== Chemokine-like protein TAFA-4 (TAFA4) in Homo sapiens ==

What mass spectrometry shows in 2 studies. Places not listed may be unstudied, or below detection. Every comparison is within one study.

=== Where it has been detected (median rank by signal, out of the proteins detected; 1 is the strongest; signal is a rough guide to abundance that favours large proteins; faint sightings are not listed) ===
* iPSC-derived cardiomyocytes — no. 6700 of 11000 (1 study)

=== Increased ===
* day 9 of differentiation vs day 0 iPSCs — human Ff-I01 iPSCs differentiated into hepatocyte-like cells in 2D culture — 6.4-fold (n=3)
* day 11 of differentiation vs day 0 iPSCs — human Ff-I01 iPSCs differentiated into hepatocyte-like cells in 2D culture — 28-fold (n=3)
* day 13 of differentiation vs day 0 iPSCs — human Ff-I01 iPSCs differentiated into hepatocyte-like cells in 2D culture — 44-fold (n=3)
* day 17 of differentiation vs day 0 iPSCs — human Ff-I01 iPSCs differentiated into hepatocyte-like cells in 2D culture — 13-fold (n=2)
* day 21 of differentiation vs day 0 iPSCs — human Ff-I01 iPSCs differentiated into hepatocyte-like cells in 2D culture — 12-fold (n=3)